Nceh1 Neutral cholesterol ester hydrolase 1, Rattus norvegicus

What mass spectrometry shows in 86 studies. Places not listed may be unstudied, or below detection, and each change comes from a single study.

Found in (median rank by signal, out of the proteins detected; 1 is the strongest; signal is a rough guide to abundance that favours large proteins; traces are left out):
heart ventricle	#410 of 2100 (1 study)
left ventricle	#930 of 5400 (1 study)
INS-1E cells	#1300 of 10000 (1 study)
NR8383 cells	#830 of 3700 (2 studies, 570 to 1100)
right ventricle	#1000 of 5300 (1 study)
medial amygdala	#970 of 4500 (1 study)
R28 cells	#940 of 4200 (1 study)
left atrium	#1100 of 5600 (1 study)
right atrium	#1200 of 5700 (1 study)
NR8383 macrophages	#590 of 1300 (1 study)
spinal cord	#1200 of 5500 (4 studies, 430 to 2800)
hippocampus	#1100 of 4400 (9 studies, middle half 1000 to 1300)
lung	#1300 of 5100 (3 studies, 1200 to 2900)
cultured neuronal cells	#1500 of 6300 (1 study)
biotube graft	#760 of 1600 (1 study)
heart left ventricle	#1100 of 3300 (4 studies, 830 to 1600)
medial prefrontal cortex	#1300 of 4500 (1 study)
neocortex	#1200 of 3300 (1 study)
heart	#950 of 2100 (13 studies, middle half 820 to 1300)
brain	#1200 of 3300 (8 studies, middle half 1100 to 1300)
oligodendrocyte precursor cells	#1200 of 3400 (1 study)
frontal cortex	#1600 of 5800 (2 studies, 1200 to 2000)
cerebellar white matter	#1500 of 4900 (1 study)
cerebellum molecular layer	#1500 of 5100 (1 study)
nucleus accumbens	#1700 of 5900 (2 studies, 1400 to 1900)
cardiomyocytes	#1400 of 4000 (3 studies, 1200 to 2300)
lateral septum	#1400 of 3800 (1 study)
cardiomyocyte-neuron co-culture	#1100 of 2500 (1 study)
PC12 cells	#1400 of 3600 (1 study)
neurointermediate lobe of pituitary	#2000 of 7400 (2 studies, 1600 to 2500)
liver	#1600 of 4600 (3 studies, 330 to 3200)
trigeminal ganglion	#1700 of 4800 (1 study)
RCS cells	#1600 of 3400 (1 study)
cardiac fibroblasts	#1500 of 2800 (1 study)
prostate	#1800 of 3900 (1 study)
spleen	#1500 of 2600 (1 study)
glomerulus	#2300 of 6200 (1 study)
kidney tubules	#2500 of 5900 (1 study)
submandibular gland	#2300 of 4700 (1 study)
cortical neurons	#2500 of 4700 (1 study)
bone marrow mesenchymal stromal cells	#3100 of 7300 (1 study)
cerebral cortex	#2400 of 3900 (1 study)
thymus	#2400 of 3800 (1 study)
atrial cardiomyocytes	#2600 of 4400 (1 study)
INS-1 832/13 cells	#2300 of 3200 (1 study)
astrocytes	#2400 of 3700 (1 study)
kidney	#3700 of 7600 (2 studies, 2900 to 4500)
INS-1 cells	#3400 of 5000 (1 study)

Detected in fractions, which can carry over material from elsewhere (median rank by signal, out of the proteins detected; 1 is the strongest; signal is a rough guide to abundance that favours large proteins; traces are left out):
brain, synaptic vesicles	#320 of 3200 (1 study)
cultured neurons, membranes	#390 of 2300 (1 study)
L6 myoblasts, membranes	#670 of 6200 (1 study)
INS-1E cells, membranes	#840 of 9300 (1 study)
hippocampus, synaptosomes	#520 of 2100 (1 study)
frontal cortex, synaptosomes	#940 of 6700 (1 study)
liver, microsomes	#1200 of 5400 (1 study)
hippocampus, synaptoneurosomes	#1100 of 3800 (1 study)
INS-1E cells, nucleus	#2400 of 9300 (1 study)

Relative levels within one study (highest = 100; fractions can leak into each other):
brain 100, heart 92, lung 44, spleen 26, down to testis 6
angiotumoroids 100, tumor cell spheroids 52, microvascular fragment spheroids 22
fractions of INS-1E cells: membranes 100, whole 63, nucleus 29, cytoplasm 2

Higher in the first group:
angiotumoroid (tumor cells plus microvascular fragments) vs tumor cell spheroid, in angiotumoroids of primary rat breast tumor cells co-cultured with adipose-derived microvascular fragments in low-attachment culture vs spheroids of primary rat breast tumor cells grown in low-attachment culture: 1.8x (n=4)
angiotumoroid (tumor cells plus microvascular fragments) vs microvascular fragment spheroid, in angiotumoroids of primary rat breast tumor cells co-cultured with adipose-derived microvascular fragments in low-attachment culture vs spheroids of rat adipose-derived microvascular fragments grown in low-attachment culture: 4.6x (n=4)

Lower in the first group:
Tbx18 transduction vs GFP transduction, in neonatal rat ventricular myocytes in culture: 1.4x (n=5)

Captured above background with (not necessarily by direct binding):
UV crosslinking vs no UV, after pacSph labelling, in streptavidin pull-downs of pacSph-labelled sphingolipid-protein complexes from Sgpl1-knockout rat Ins1E cells: 4.7x (n=4, technical repeats)

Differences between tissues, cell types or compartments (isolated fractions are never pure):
synaptic vesicle fraction vs synaptosome fraction, in Rattus norvegicus brain: 2.2x higher (n=3)
brain vs liver, in Rattus norvegicus: quantified only in brain (n=3)
cardiac fibroblasts vs cardiomyocytes, in Rattus norvegicus: 1.6x lower (n=3)
cytoplasm vs total lysate, in Rattus norvegicus INS-1E cells: 44x lower (n=3)
nucleus vs total lysate, in Rattus norvegicus INS-1E cells: 2.2x lower (n=3)
kidney vs lung, in Rattus norvegicus: 4x lower (n=8, technical repeats)
liver vs brain, in Rattus norvegicus: 4.9x lower (n=8, technical repeats)
skeletal muscle vs heart, in Rattus norvegicus: quantified only in heart (n=8, technical repeats)